## HDAC7 (Histone deacetylase 7), Homo sapiens (entries 1 to 194 of 389)

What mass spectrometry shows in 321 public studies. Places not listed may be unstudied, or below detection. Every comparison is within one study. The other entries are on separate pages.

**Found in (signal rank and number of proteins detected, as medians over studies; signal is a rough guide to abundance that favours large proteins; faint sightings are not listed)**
- LPS141 cells: #200 of 6600 (1 study)
- NCI-H2030 cells: #310 of 6200 (1 study)
- SK-MEL-2 cells: #570 of 6600 (1 study)
- OE19 cells: #620 of 3200 (1 study)
- UT-7 cells: #1100 of 5900 (1 study)
- A549-ACE2 cells (Homo sapiens with Severe acute respiratory syndrome coronavirus 2): #1300 of 5700 (1 study)
- A549-ACE2 cells (Homo sapiens with Severe acute respiratory syndrome-related coronavirus): #1400 of 5700 (1 study)
- iPSC-derived cardiac cells: #1600 of 6800 (1 study)
- A549-ACE2 cells: #1500 of 5700 (1 study)
- SET-2 cells: #1600 of 5900 (1 study)
- synovial fibroblasts: #1400 of 4100 (2 studies, 620 to 2300)
- colon organoids: #1900 of 6800 (1 study)
- trophectoderm-like cells: #2200 of 8600 (1 study)
- RCC4 cells: #1900 of 6300 (1 study)
- H1299 cells: #2200 of 7500 (2 studies, 840 to 3500)
- 1321N1 cells: #2600 of 11000 (1 study)
- SK-HEP-1 cells: #1600 of 3600 (1 study)
- hematopoietic stem cells: #1600 of 3500 (1 study)
- dermal microvascular endothelial cells: #2200 of 6700 (2 studies, 2100 to 2300)
- CD8+ CAR-T cells: #2200 of 6400 (1 study)
- bronchial epithelial cells (Homo sapiens with Severe acute respiratory syndrome coronavirus 2): #2100 of 5400 (1 study)
- KBM-7 cells: #2500 of 7500 (1 study)
- NALM-6 cells: #2600 of 8100 (1 study)
- choroid plexus organoids: #2300 of 6300 (1 study)
- MCF7 cells: #2200 of 5500 (6 studies, 700 to 3700)
- hESC-derived organoids: #2500 of 7200 (1 study)
- HFFF2 cells: #2400 of 6700 (1 study)
- Burkitt lymphoma tumor: #2100 of 4900 (1 study)
- bronchial epithelial cells (Homo sapiens with Severe acute respiratory syndrome-related coronavirus): #2200 of 5400 (1 study)
- OVCAR-3 cells: #2800 of 8700 (2 studies, 2700 to 2900)
- head and neck squamous cell carcinoma tumor: #2900 of 9200 (1 study)
- SEM cells: #2800 of 8100 (1 study)
- ovarian tumor: #2800 of 8100 (2 studies, 1600 to 4100)
- EA.hy926 cells: #2800 of 7900 (2 studies, 1900 to 3700)
- MRC-5 cells: #2500 of 5900 (1 study)
- mesangial cells: #2700 of 6800 (1 study)
- SKOV3-IP1 cells: #2600 of 6300 (1 study)
- T cells: #2200 of 4400 (3 studies, 1500 to 2700)
- MO3.13 cells: #1600 of 2600 (2 studies, 1200 to 2100)
- Ramos cells: #2700 of 6700 (2 studies, 1800 to 3500)
- bone marrow mesenchymal stromal cells: #2500 of 5800 (1 study)
- bronchial epithelial cells: #2400 of 5500 (1 study)
- HPB-ALL cells: #1900 of 3200 (1 study)
- HCT116 cells: #3000 of 8300 (3 studies, 210 to 5100)
- LX-2 cells: #2800 of 7300 (2 studies, 2200 to 3500)
- MRC-5 cells (Homo sapiens with Simian adenovirus Y25 with Severe acute respiratory syndrome coronavirus 2): #2600 of 5900 (1 study)
- OPM-2 cells: #3000 of 8100 (1 study)
- nasal epithelium ALI culture: #2200 of 4300 (1 study)
- nasal epithelium ALI culture (Homo sapiens with Severe acute respiratory syndrome coronavirus 2): #2200 of 4300 (1 study)
- CD34+ hematopoietic stem/progenitor cells: #2900 of 7000 (1 study)
- BJ-5ta cells: #2800 of 6400 (1 study)
- iPSC-derived macrophages: #3300 of 9100 (1 study)
- breast tumor: #2600 of 5700 (2 studies, 1200 to 4000)
- ARPE-19 cells: #2900 of 6600 (2 studies, 2400 to 3300)
- hTERT RPE-1 cells: #3000 of 7100 (3 studies, 2200 to 3500)
- lentoid bodies: #3300 of 8700 (1 study)
- JJN-3 cells: #3300 of 8400 (1 study)
- OVCAR-8 cells: #2900 of 6600 (1 study)
- RC-K8 cells: #3100 of 7800 (1 study)
- CD34+ bone marrow cells: #2300 of 4100 (1 study)
- MM.1S cells: #3000 of 6900 (4 studies, 1900 to 4000)
- colorectal tumor: #3600 of 10000 (1 study)
- cultured breast cell line: #3000 of 6900 (1 study)
- HMy2.C1R cells: #3100 of 7700 (1 study)
- OE33 cells: #2600 of 5500 (1 study)
- CD8+ T cells: #1900 of 2900 (1 study)
- low-grade serous ovarian carcinoma cell lines: #2700 of 5500 (1 study)
- induced pluripotent stem cells: #3200 of 7800 (9 studies, middle half 2700 to 3900)
- H1792 cells: #2000 of 2900 (1 study)
- kidney tubular epithelial cells: #3500 of 9200 (1 study)
- osteoblasts: #3100 of 7100 (1 study)
- LP-1 cells: #3300 of 8100 (1 study)
- cultured cancer cells: #3300 of 8300 (1 study)
- KCNR cells: #3400 of 8700 (1 study)
- NIH:OVCAR-3 cells: #2600 of 4900 (1 study)
- iPSC-derived retinal pigment epithelium: #3200 of 7600 (1 study)
- iPSC-derived myoblasts: #2800 of 5700 (1 study)
- thymus: #2100 of 3100 (1 study)
- prostate cancer cells: #3700 of 9600 (1 study)
- NCI-H929 cells: #3500 of 8500 (1 study)
- endothelial colony forming cells: #3400 of 8300 (1 study)
- PC-3 cells: #3300 of 7500 (4 studies, 2800 to 5500)
- SCaBER cells: #2800 of 5400 (1 study)
- aortic endothelial cells: #3000 of 6100 (2 studies, 2300 to 3600)
- 1BR3-hTERT cells: #3300 of 7400 (1 study)
- LM3 cells: #2800 of 5300 (1 study)
- WaGa cells (Homo sapiens with Merkel cell polyomavirus): #2500 of 4200 (1 study)
- brain endothelial cells: #3500 of 8500 (1 study)
- SW1990 cells: #3200 of 7000 (1 study)
- MOLT-4 cells: #3000 of 6100 (1 study)
- renal proximal tubular epithelial cells: #3300 of 7500 (1 study)
- renal proximal tubular epithelial cells (Homo sapiens with BK polyomavirus): #3300 of 7500 (1 study)
- skin: #2600 of 4500 (2 studies, 2100 to 3000)
- OCI-Ly1 cells: #3400 of 7900 (1 study)
- U2OS cells: #3200 of 7000 (10 studies, middle half 2900 to 3500)
- K562 cells: #3300 of 7200 (12 studies, middle half 2800 to 3900)
- brain microvascular endothelial cells: #2800 of 5100 (4 studies, 2000 to 2900)
- LS180 cells: #4100 of 11000 (1 study)
- lung endothelial cells: #3600 of 8500 (1 study)
- lung microvascular endothelial cells: #2700 of 4600 (1 study)
- Mast97 cells: #3700 of 8700 (1 study)
- NT2-D1 cells: #2700 of 4800 (1 study)
- Ishikawa cells: #2500 of 3900 (1 study)
- low-grade serous ovarian cancer cells: #2300 of 3400 (1 study)
- liver endothelial cells: #3600 of 8400 (1 study)
- kidney endothelial cells: #3700 of 8500 (1 study)
- HUVEC: #3400 of 7500 (4 studies, 2800 to 3700)
- giant cell tumor of bone cells: #3300 of 7000 (1 study)
- HFFF-TERT fibroblasts (Homo sapiens with Vaccinia virus): #3300 of 6900 (2 studies, 3000 to 3700)
- metastatic pancreatic ductal adenocarcinoma tumor: #3300 of 7000 (1 study)
- HFFF-TERT fibroblasts: #3300 of 6900 (2 studies, 3100 to 3600)
- A-498 cells: #3500 of 7400 (1 study)
- Kasumi-1 cells: #2700 of 4500 (1 study)
- HFFF-TERT fibroblasts (Homo sapiens with human cytomegalovirus): #3500 of 7300 (1 study)
- blood outgrowth endothelial cells: #3700 of 8300 (1 study)
- MAST109 cells: #3800 of 8700 (1 study)
- SaOS-2 cells: #3400 of 7000 (1 study)
- EBC-1 cells: #3500 of 7100 (1 study)
- luminal progenitor cells: #3200 of 5800 (1 study)
- bone marrow mesenchymal stem cells: #3500 of 7100 (1 study)
- cardiac endothelial cells: #3800 of 8400 (1 study)
- A549 cells: #3600 of 7300 (14 studies, middle half 2300 to 4200)
- T-ALL cells: #3600 of 7500 (1 study)
- iPSC-derived cardiomyocytes: #4400 of 11000 (1 study)
- dermal fibroblasts: #3300 of 6100 (4 studies, 2600 to 3900)
- gingival fibroblasts (Homo sapiens with Human alphaherpesvirus 1): #3100 of 5200 (1 study)
- H9 embryonic stem cells: #2900 of 4600 (1 study)
- Panc 10.05 cells: #3200 of 5500 (1 study)
- urothelial cells: #3700 of 7500 (1 study)
- urothelial cells (Homo sapiens with BK polyomavirus): #3700 of 7500 (1 study)
- DAOY cells: #3600 of 7000 (1 study)
- osteosarcoma cells: #3600 of 7100 (1 study)
- glioblastoma cells: #4000 of 8700 (2 studies, 3800 to 4300)
- HaCaT cells: #4000 of 8400 (3 studies, 3100 to 4600)
- HFF-1 cells: #3700 of 7200 (2 studies, 3100 to 4200)
- embryonic stem cells: #3900 of 8000 (4 studies, 3200 to 5700)
- foreskin fibroblasts: #3700 of 7200 (1 study)
- MDA-MB-468 cells: #4100 of 8800 (2 studies, 4000 to 4200)
- liver sinusoidal endothelial cells: #3600 of 6800 (1 study)
- CD4+ T cells: #3900 of 7700 (2 studies, 2500 to 5200)
- cerebral organoids: #3500 of 6100 (1 study)
- germinal vesicle oocytes: #3400 of 6000 (1 study)
- H460 cells: #3600 of 6500 (1 study)
- SNU-423 cells: #3700 of 6600 (1 study)
- ERα-CALUX cells: #3100 of 4700 (1 study)
- MEG-01 cells: #3900 of 7400 (1 study)
- Huh7 cells: #4500 of 9800 (3 studies, 3900 to 5200)
- A431 cells: #4000 of 7900 (1 study)
- lymphoma cell lines: #4300 of 9100 (1 study)
- skin fibroblasts: #3700 of 6500 (2 studies, 2100 to 5200)
- mesenchymal stem cells: #3800 of 7200 (2 studies, 3100 to 4600)
- UM-UC-3 cells: #3300 of 5200 (1 study)
- HEL92.1.7 cells: #3500 of 5800 (1 study)
- SK-MEL-147 cells: #4100 of 8000 (1 study)
- hepatic stellate cells: #3700 of 6400 (1 study)
- KURAMOCHI cells: #3300 of 5100 (1 study)
- HT-1080 cells: #4400 of 8900 (1 study)
- HL-60 cells: #3200 of 4800 (2 studies, 2500 to 3900)
- induced hepatocytes: #3600 of 5900 (1 study)
- embryoid bodies: #4000 of 7200 (1 study)
- RKO cells: #4000 of 7200 (2 studies, 3400 to 4500)
- cholangiocytes: #4000 of 7500 (1 study)
- SUM159PT cells: #3900 of 6800 (2 studies, 2700 to 5000)
- AMO-1 cells: #3400 of 5300 (1 study)
- iPSC-derived endothelial cells: #3900 of 6700 (1 study)
- GAMG cells: #4100 of 7400 (1 study)
- tumor: #3700 of 6200 (1 study)
- coronary artery endothelial cells: #3300 of 4800 (2 studies, 3200 to 3300)
- PSN1 cells: #4500 of 8900 (1 study)
- QBI-293 cells: #4000 of 7000 (1 study)
- SU.86.86 cells: #4200 of 7900 (1 study)
- HT-29 cells: #4600 of 9100 (3 studies, 3800 to 4700)
- HMC3 cells: #4400 of 8200 (1 study)
- Caco-2 cells (Homo sapiens with Severe acute respiratory syndrome coronavirus 2): #4200 of 7400 (1 study)
- MDA-MB-231 cells: #4300 of 7700 (7 studies, 1500 to 6100)
- MOLM-13 cells: #4000 of 6600 (2 studies, 2500 to 5500)
- HUVEC-CS cells: #3800 of 5900 (1 study)
- memory T cells: #3600 of 5500 (1 study)
- U937 cells: #3600 of 5400 (2 studies, 3000 to 4200)
- Hep3B2.1-7 cells: #4000 of 6600 (1 study)
- umbilical vein endothelial cells: #3800 of 5900 (3 studies, 3600 to 4300)
- vertebra bone marrow: #3600 of 5400 (1 study)
- thoracic aorta: #4100 of 6800 (1 study)
- A375 cells: #4400 of 8000 (4 studies, 2400 to 6100)
- naive T cells: #3700 of 5400 (1 study)
- Caco-2 cells: #4300 of 7400 (1 study)
- mobilized peripheral blood CD34+ cells: #4600 of 8300 (1 study)
- A2780 cells: #4400 of 7600 (2 studies, 4100 to 4600)
- iPSC-derived midbrain progenitor cells: #4100 of 6700 (1 study)
- fibroblasts (Homo sapiens with Murine respirovirus): #4300 of 7300 (1 study)
- fibroblasts: #4300 of 7300 (3 studies, 2600 to 5200)
- Merkel cell carcinoma xenograft tumor (Homo sapiens with Mus musculus): #5300 of 11000 (1 study)
- AsPC-1 cells: #4200 of 6700 (1 study)
- TIG-3 cells: #4200 of 6700 (1 study)